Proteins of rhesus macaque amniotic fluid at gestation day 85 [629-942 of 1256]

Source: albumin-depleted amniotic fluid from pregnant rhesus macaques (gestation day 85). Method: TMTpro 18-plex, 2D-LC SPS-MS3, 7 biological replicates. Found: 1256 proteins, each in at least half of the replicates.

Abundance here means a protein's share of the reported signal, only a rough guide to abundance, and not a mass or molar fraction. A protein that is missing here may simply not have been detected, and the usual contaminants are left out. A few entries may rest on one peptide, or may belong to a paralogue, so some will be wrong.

Hsc70-interacting protein (ST13): 19 ppm; Nudix hydrolase 5 (NUDT5): 19 ppm; Uncharacterized protein (MXRA5): 18 ppm, found in 5 of 7; Protein tyrosine kinase 7 (inactive) (PTK7): 18 ppm; Pepsin A (PGA): 18 ppm, found in 5 of 7; Heat shock 70 kDa protein 13 (HSPA13): 18 ppm; Procollagen-lysine 5-dioxygenase (PLOD1): 18 ppm; Protein S100 (S100A4): 18 ppm; Tubulin alpha chain (TUBA1A): 18 ppm.
Contactin 6 (CNTN6): 18 ppm; Renin (REN): 18 ppm; Basal cell adhesion molecule (Lutheran blood group) (BCAM): 18 ppm; Tropomyosin 4 (H9H3N9): 18 ppm, found in 5 of 7; Somatotropin (GH1): 18 ppm; Phosphoglucomutase 1 (PGM1): 18 ppm; Pyruvate kinase (A0A1D5R147): 18 ppm; N-sulfoglucosamine sulfohydrolase (SGSH): 18 ppm; 45 kDa calcium-binding protein (SDF4): 18 ppm.
Aldo-keto reductase family 1 member A1 (AKR1A1): 17 ppm; Cathepsin H (CTSH): 17 ppm; Somatotropin (LOC114669819): 17 ppm, found in 5 of 7; HtrA serine peptidase 3 (HTRA3): 17 ppm; Serpin B5 (SERPINB5): 17 ppm; Proteasome subunit alpha type (PSMA4): 17 ppm; Tetraspanin (CD9): 17 ppm, found in 4 of 7; Lipolysis stimulated lipoprotein receptor (LSR): 17 ppm; Beta-mannosidase (MANBA): 17 ppm.
C-type lectin domain-containing protein (MBL1): 17 ppm; EF-hand domain-containing protein (LOC713189): 17 ppm; Fructose-bisphosphate aldolase (ALDOC): 17 ppm; Growth factor receptor bound protein 2 (GRB2): 16 ppm; Annexin (ANXA5): 16 ppm; Tubulin beta chain (TUBB): 16 ppm; Multiple EGF like domains 8 (MEGF8): 16 ppm; Cadherin-2 (CDH2): 16 ppm; Angiotensin-converting enzyme (ACE2): 16 ppm.
Argininosuccinate synthase (A0A1D5Q0Q7): 16 ppm, found in 5 of 7; Gamma-glutamylcyclotransferase (GGCT): 16 ppm; Ig-like domain-containing protein (A0A5F8AH97): 16 ppm; Heat shock protein 90 alpha family class B member 1 (HSP90AB1): 16 ppm; Scavenger receptor cysteine rich family member with 5 domains (SSC5D): 16 ppm; Myristoylated alanine rich protein kinase C substrate (MARCKS): 16 ppm; Junctional adhesion molecule 2 (JAM2): 16 ppm; Integral membrane protein 2 (ITM2B): 16 ppm; Laminin subunit gamma 3 (LAMC3): 16 ppm.
Selenoprotein M (SELENOM): 16 ppm; Lymphocyte antigen 6 family member G6C (LY6G6C): 16 ppm; Abhydrolase domain containing 14B (ABHD14B): 16 ppm; Exostosin glycosyltransferase 2 (EXT2): 15 ppm; Serine peptidase inhibitor Kazal type 7 (SPINK7): 15 ppm; CD300 molecule like family member g (CD300LG): 15 ppm, found in 5 of 7; Interleukin-1 (IL1RN): 15 ppm; ADAM metallopeptidase with thrombospondin type 1 motif 2 (ADAMTS2): 15 ppm; Receptor protein-tyrosine kinase (DDR1): 15 ppm.
Receptor protein-tyrosine kinase (EPHB2): 15 ppm; Histone H3 (LOC710748): 15 ppm, found in 4 of 7; Destrin (DSTN): 15 ppm; S100 calcium binding protein P (S100P): 15 ppm; Glucosidase II alpha subunit (GANAB): 15 ppm; Hexosyltransferase (B3GNT2): 15 ppm; Protein S100 (S100A16): 15 ppm, found in 5 of 7; Carboxypeptidase Q (CPQ): 15 ppm; Secretoglobin family 1C member 1 (SCGB1C1): 15 ppm, found in 5 of 7.
Protein Z, vitamin K dependent plasma glycoprotein (PROZ): 15 ppm; Hypoxia up-regulated 1 (HYOU1): 15 ppm; Phospholipase B-like (PLBD2): 15 ppm; Arginase (ARG1): 15 ppm; Synapsin-1 (SYN1): 15 ppm, found in 5 of 7; Hepatocyte growth factor receptor (MET): 15 ppm; Glutathione reductase (GSR): 15 ppm; Cartilage acidic protein 1 (CRTAC1): 15 ppm; Out at first protein homolog (OAF): 15 ppm.
Cytokine like 1 (CYTL1): 15 ppm; Glycoprotein hormones alpha chain (CGA): 14 ppm, found in 4 of 7; Vitelline membrane outer layer 1 homolog (VMO1): 14 ppm; Protein-tyrosine-phosphatase (PTPRG): 14 ppm; Aldose 1-epimerase (GALM): 14 ppm, found in 5 of 7; GTP-binding nuclear protein Ran (RAN): 14 ppm; ATP synthase subunit alpha (ATP5F1A): 14 ppm, found in 5 of 7; Endoplasmic reticulum protein 44 (ERP44): 14 ppm; Cell division control protein 42 homolog (CDC42): 14 ppm.
Fructose-bisphosphatase (FBP1): 14 ppm, found in 5 of 7; Glutathione hydrolase (LOC700936): 13 ppm, found in 5 of 7; RRM domain-containing protein (A0A5F8AN73): 13 ppm; NCCRP1, F-box associated domain containing (NCCRP1): 13 ppm; Cell adhesion molecule 4 (CADM4): 13 ppm; Pulmonary surfactant-associated protein D (SFTPD): 13 ppm; Cholesteryl ester transfer protein (CETP): 13 ppm; Lysosomal associated membrane protein 1 (LAMP1): 13 ppm; Actin-related protein 3 (ACTR3): 13 ppm.
Uncharacterized protein (RCN3): 13 ppm; Peptidyl-prolyl cis-trans isomerase (PPIB): 13 ppm; Protein-tyrosine-phosphatase (PTPRF): 13 ppm; Keratin 7 (KRT7): 13 ppm; Rab GDP dissociation inhibitor (GDI1): 13 ppm; Histone H4 (LOC115945175): 13 ppm; Ig-like domain-containing protein (A0A5F8A8Q9): 13 ppm; Polypeptide N-acetylgalactosaminyltransferase (GALNT5): 13 ppm; Inhibin alpha chain (INHA): 13 ppm.
Paraoxonase (PON1): 12 ppm; Talin 1 (TLN1): 12 ppm; Calcium-binding protein 39 (CAB39): 12 ppm; Adhesion G protein-coupled receptor L1 (ADGRL1): 12 ppm; Folate receptor beta (FOLR2): 12 ppm; Selenium-binding protein 1 (SELENBP1): 12 ppm; Lactoylglutathione lyase (GLO1): 12 ppm; Proteasome subunit alpha type (PSMA6): 12 ppm; Ceramidase (ASAH1): 12 ppm.
Tetraspanin (CD63): 12 ppm; Sciellin (SCEL): 12 ppm; RAB1A, member RAS onco family (RAB1A): 12 ppm; T-complex protein 1 subunit theta (CCT8): 12 ppm; Ribonuclease pancreatic (RNASE1): 12 ppm; Group XV phospholipase A2 (PLA2G15): 11 ppm; Malectin (MLEC): 11 ppm; Thy-1 membrane glycoprotein (THY1): 11 ppm; Insulin like 4 (INSL4): 11 ppm.
Coronin (CORO1A): 11 ppm; Sulfotransferase (CHST6): 11 ppm; Ig-like domain-containing protein (A0A5F8AT10): 11 ppm; TGF-beta receptor type-2 (TGFBR2): 11 ppm, found in 5 of 7; ANTXR cell adhesion molecule 1 (ANTXR1): 11 ppm; ADP ribosylation factor 1 (ARF1): 11 ppm; Thioredoxin domain-containing protein 17 (TXNDC17): 11 ppm; Melanotransferrin (MELTF): 11 ppm; A disintegrin and metalloproteinase with thrombospondin motifs 4 preproprotein (ADAMTS4): 11 ppm, found in 5 of 7.
60S acidic ribosomal protein P2 (RPLP2): 11 ppm; Fascin (FSCN1): 11 ppm; Ig-like domain-containing protein (A0A5F8AK19): 11 ppm, found in 5 of 7; Actin-related protein 2/3 complex subunit 2 (ARPC2): 11 ppm, found in 4 of 7; PDZ and LIM domain 5 (PDLIM5): 11 ppm; Beta-1,4-glucuronyltransferase 1 (B4GAT1): 11 ppm; BPI fold containing family A member 2 (BPIFA2): 11 ppm, found in 5 of 7; Papilin, proteoglycan like sulfated glycoprotein (PAPLN): 11 ppm; Serpin family B member 7 (SERPINB7): 11 ppm.
LRP chaperone MESD (MESD): 11 ppm; Ig-like domain-containing protein (A0A5F8A090): 11 ppm, found in 4 of 7; Plexin B2 (PLXNB2): 11 ppm; Ig-like domain-containing protein (A0A5F8ALU4): 10 ppm; CYFIP related Rac1 interactor B (CYRIB): 10 ppm; Endonuclease domain containing 1 (ENDOD1): 10 ppm; RAP1B, member of RAS onco family (RAP1B): 10 ppm; Dipeptidase (DPEP2): 10 ppm; Tubulin-specific chaperone A (TBCA): 10 ppm.
Interleukin 1 receptor type 1 (IL1R1): 10 ppm; Heparin binding growth factor (HDGF): 10 ppm; Heme binding protein 2 (HEBP2): 10 ppm; Carboxylic ester hydrolase (BCHE): 10 ppm; L-selectin (SELL): 10 ppm; Myosin light chain kinase, smooth muscle (MYLK): 10 ppm; C-type lectin domain containing 14A (CLEC14A): 10 ppm; TNF receptor superfamily member 21 (TNFRSF21): 10 ppm; Cysteine rich secretory protein LCCL domain containing 2 (CRISPLD2): 9.9 ppm.
Endoplasmic reticulum oxidoreductase 1 alpha (ERO1A): 9.9 ppm; 3'(2'), 5'-bisphosphate nucleotidase 1 (BPNT1): 9.8 ppm; Cell adhesion molecule 1 (CADM1): 9.8 ppm; Fibronectin type III domain containing 1 (FNDC1): 9.8 ppm; Malic enzyme (ME1): 9.8 ppm; Selenoprotein F (SELENOF): 9.8 ppm; Stress-induced-phosphoprotein 1 (STIP1): 9.7 ppm; Cell adhesion associated, onco regulated (CDON): 9.7 ppm; Alpha-1,3-mannosyl-glycoprotein 2-beta-N-acetylglucosaminyltransferase (MGAT1): 9.7 ppm.
Endoglin (ENG): 9.6 ppm; Chromogranin B (CHGB): 9.6 ppm; Cartilage intermediate layer protein 2 (CILP2): 9.6 ppm; Receptor protein-tyrosine kinase (EPHB3): 9.5 ppm; Glypican-1 (GPC1): 9.5 ppm; S-phase kinase-associated protein 1 (A0A1D5R1M9): 9.5 ppm, found in 5 of 7; Annexin (ANXA4): 9.4 ppm; Matrix metalloproteinase-14 (MMP14): 9.3 ppm, found in 5 of 7; Collagen type IV alpha 1 chain (COL4A1): 9.3 ppm.
Dickkopf WNT signaling pathway inhibitor 3 (DKK3): 9.3 ppm; Calnexin (CANX): 9.3 ppm; Tryptophan--tRNA ligase, cytoplasmic (WARS1): 9.2 ppm; Phosphopyruvate hydratase (LOC694593): 9.2 ppm, found in 5 of 7; Nectin cell adhesion molecule 4 (NECTIN4): 9.2 ppm, found in 4 of 7; Protein disulfide-isomerase A4 (PDIA4): 9 ppm; Actinin alpha 1 (ACTN1): 9 ppm; Serine peptidase inhibitor Kazal type 9 (SPINK9): 8.8 ppm, found in 5 of 7; ADAM metallopeptidase domain 9 (ADAM9): 8.8 ppm.
Ig-like domain-containing protein (A0A5F8ABZ4): 8.8 ppm; Lymphocyte specific protein 1 (LSP1): 8.8 ppm, found in 5 of 7; Triacylglycerol lipase (PNLIPRP2): 8.8 ppm, found in 5 of 7; Semaphorin 6D (SEMA6D): 8.7 ppm; Myosin light chain 9 (MYL9): 8.7 ppm, found in 5 of 7; Dynein light chain (DYNLL2): 8.7 ppm; Protocadherin 12 (PCDH12): 8.5 ppm; Heat shock 70 kDa protein 4 (HSPA4): 8.5 ppm; Pyruvate kinase (LOC710798): 8.5 ppm.
Junction plakoglobin (JUP): 8.4 ppm; Rho GDP dissociation inhibitor beta (ARHGDIB): 8.4 ppm; X-prolyl aminopeptidase 2 (XPNPEP2): 8.3 ppm; Protein-tyrosine-phosphatase (PTPRS): 8.3 ppm; 5'-nucleotidase (NT5E): 8.2 ppm; Hyaluronan and proteoglycan link protein 1 (HAPLN1): 8.2 ppm; Peroxiredoxin-5 (PRDX5): 8.1 ppm; Fatty acid binding protein 3 (FABP3): 8.1 ppm; Ferritin (FTL): 8.1 ppm, found in 4 of 7.
Sorcin (SRI): 8 ppm, found in 5 of 7; Angiopoietin like 1 (ANGPTL1): 8 ppm; Sushi repeat containing protein X-linked (SRPX): 8 ppm, found in 5 of 7; Alpha-crystallin B chain (CRYAB): 8 ppm, found in 5 of 7; Microtubule-associated protein (MAP4): 7.9 ppm, found in 4 of 7; Thymidine phosphorylase (LOC716161): 7.9 ppm, found in 5 of 7; RNA helicase (EIF4A2): 7.8 ppm, found in 5 of 7; Nuclear transport factor 2 (NUTF2): 7.8 ppm, found in 5 of 7; Apolipoprotein M (APOM): 7.8 ppm.
ADAMTS like 3 (ADAMTSL3): 7.8 ppm; Niban apoptosis regulator 2 (NIBAN2): 7.8 ppm; Insulin degrading enzyme (IDE): 7.7 ppm; Glutathione synthetase (GSS): 7.7 ppm; EH domain containing 1 (EHD1): 7.7 ppm, found in 5 of 7; NAD(P)H-hydrate epimerase (NAXE): 7.6 ppm; Proteasome subunit beta (PSMB1): 7.6 ppm; FAT atypical cadherin 4 (FAT4): 7.6 ppm; Calmodulin 1 (CALM1): 7.6 ppm.
Prolyl endopeptidase (PREP): 7.5 ppm, found in 5 of 7; Proteasome subunit alpha type (PSMA3): 7.5 ppm, found in 5 of 7; E1 ubiquitin-activating enzyme (UBA1): 7.5 ppm; Protein-L-isoaspartate O-methyltransferase (PCMT1): 7.5 ppm; Twinfilin actin binding protein 2 (TWF2): 7.5 ppm; Collagen type V alpha 3 chain (COL5A3): 7.4 ppm; Astrocytic phosphoprotein PEA-15 (PEA15): 7.4 ppm; Multimerin 1 (MMRN1): 7.4 ppm; Aminopeptidase (ERAP1): 7.4 ppm.
ADAM metallopeptidase with thrombospondin type 1 motif 12 (ADAMTS12): 7.4 ppm; EH domain containing 3 (EHD3): 7.3 ppm, found in 5 of 7; Tropomyosin 2 (TPM2): 7.3 ppm; Serpin family A member 12 (SERPINA12): 7.3 ppm; Noggin (NOG): 7.3 ppm; Surfactant protein B (SFTPB): 7.2 ppm; Hepatitis A virus cellular receptor 2 (HAVCR2): 7.2 ppm, found in 5 of 7; Acid phosphatase 3 (ACP3): 7.2 ppm; Calcyphosine (CAPS): 7.2 ppm.
Lectin, mannose binding 1 (LMAN1): 7.2 ppm, found in 5 of 7; Platelet-derived growth factor receptor-like protein (PDGFRL): 7.2 ppm; EPS8 like 2 (EPS8L2): 7.1 ppm; Ras homolog family member A (RHOA): 7.1 ppm; Adhesion G-protein coupled receptor G1 (ADGRG1): 7.1 ppm; NAD(P)(+)--arginine ADP-ribosyltransferase (ART4): 7.1 ppm; Actin related protein 2 (ACTR2): 7.1 ppm; 14-3-3 protein theta (YWHAQ): 7 ppm, found in 5 of 7; Ubiquitin conjugating enzyme E2 L3 (UBE2L3): 7 ppm.
Peptidase S1 domain-containing protein (KLK10): 7 ppm, found in 5 of 7; Lipopolysaccharide-binding protein (LBP): 7 ppm, found in 5 of 7; Uncharacterized protein (MUCL1): 7 ppm; Chromosome 4 C6orf58 homolog (C4H6orf58): 6.9 ppm; Clathrin light chain (CLTB): 6.9 ppm; Prion like protein doppel (PRND): 6.9 ppm; SERPINE1 mRNA binding protein 1 (SERBP1): 6.9 ppm, found in 4 of 7; Oncostatin M receptor (OSMR): 6.9 ppm; Glutathione S-transferase omega (GSTO1): 6.9 ppm.
Lysosomal associated membrane protein 2 (LAMP2): 6.8 ppm; Glypican-4 (GPC4): 6.8 ppm; Membrane cofactor protein (CD46): 6.8 ppm, found in 5 of 7; Creatine kinase (CKB): 6.7 ppm; Proteasome 20S subunit alpha 1 (PSMA1): 6.7 ppm; Dimethylargininase (DDAH2): 6.7 ppm; Glutathione transferase (GSTM5): 6.7 ppm; Perilipin (PLIN3): 6.6 ppm; Peptidase domain containing associated with muscle reration 1 (PAMR1): 6.6 ppm.
Alpha-1,4 glucan phosphorylase (PYGL): 6.6 ppm; eIF-5a domain-containing protein (EIF5A): 6.6 ppm, found in 4 of 7; Carboxypeptidase (CTSA): 6.5 ppm; Hyaluronidase (HYAL1): 6.5 ppm, found in 5 of 7; Cystatin domain-containing protein (CST2): 6.5 ppm; 3'(2'), 5'-bisphosphate nucleotidase 2 (BPNT2): 6.5 ppm; Nucleophosmin (NPM1): 6.5 ppm, found in 5 of 7; Beta-1,3-N-acetylglucosaminyltransferase (LFNG): 6.4 ppm, found in 5 of 7; Caldesmon 1 (CALD1): 6.4 ppm.
Chaperonin containing TCP1 subunit 6A (CCT6A): 6.4 ppm, found in 5 of 7; Hepatocyte growth factor (HGF): 6.4 ppm; Glutamine synthetase (GLUL): 6.4 ppm; Cullin associated and neddylation dissociated 1 (CAND1): 6.4 ppm; C-X-C motif chemokine 16 (CXCL16): 6.3 ppm, found in 4 of 7; Stathmin 1 (STMN1): 6.3 ppm; Cytosol aminopeptidase (LAP3): 6.3 ppm; Amyloid beta like protein 2 (APLP2): 6.2 ppm, found in 5 of 7; Tissue alpha-L-fucosidase (FUCA1): 6.2 ppm.
Tropomyosin 3 (TPM3): 6.2 ppm; Myotrophin (MTPN): 6.2 ppm; Tubulin alpha chain (TUBA4A): 6.2 ppm; Interleukin enhancer binding factor 3 (ILF3): 6.2 ppm; Cathepsin L (CTSL): 6.1 ppm; Proteasome subunit beta (PSMB5): 6.1 ppm, found in 5 of 7; Heterogeneous nuclear ribonucleoprotein K (HNRNPK): 6.1 ppm; Golgi apparatus protein 1 (GLG1): 6 ppm, found in 5 of 7; Neogenin 1 (NEO1): 6 ppm.
Roundabout guidance receptor 4 (ROBO4): 6 ppm, found in 5 of 7; C-type lectin domain containing 11A (CLEC11A): 6 ppm; Uncharacterized protein (MT2A): 5.9 ppm; Cadherin 3 (CDH3): 5.9 ppm; Dihydropyrimidinase-related protein 2 (DPYSL2): 5.9 ppm; Growth differentiation factor 7 (GDF7): 5.9 ppm, found in 5 of 7; Cytochrome c (CYCS): 5.8 ppm; PDZ and LIM domain 1 (PDLIM1): 5.8 ppm; Tropomodulin 3 (TMOD3): 5.8 ppm.
Malate dehydrogenase (MDH2): 5.7 ppm; Napsin A aspartic peptidase (NAPSA): 5.7 ppm; N-acetylglucosamine-6-sulfatase (GNS): 5.7 ppm; Biliverdin reductase A (BLVRA): 5.6 ppm, found in 5 of 7; Tumor protein D52 (TPD52): 5.6 ppm; Phosphatidylethanolamine binding protein 4 (PEBP4): 5.5 ppm; RNA helicase (LOC695050): 5.5 ppm, found in 5 of 7; Glypican-3 (GPC3): 5.5 ppm, found in 6 of 7; Platelet-derived growth factor receptor beta (PDGFRB): 5.4 ppm.
Microfibril associated protein 5 (MFAP5): 5.4 ppm, found in 4 of 7; Dipeptidyl peptidase 7 (DPP7): 5.4 ppm; Disintegrin and metalloproteinase domain-containing protein 10 (ADAM10): 5.4 ppm; Receptor tyrosine kinase like orphan receptor 1 (ROR1): 5.4 ppm; Protein YIPF3 (YIPF3): 5.3 ppm, found in 5 of 7; Ubiquitin conjugating enzyme E2 N (UBE2N): 5.3 ppm; Coagulation factor XI (F11): 5.3 ppm; FAM3 metabolism regulating signaling molecule D (FAM3D): 5.2 ppm, found in 5 of 7.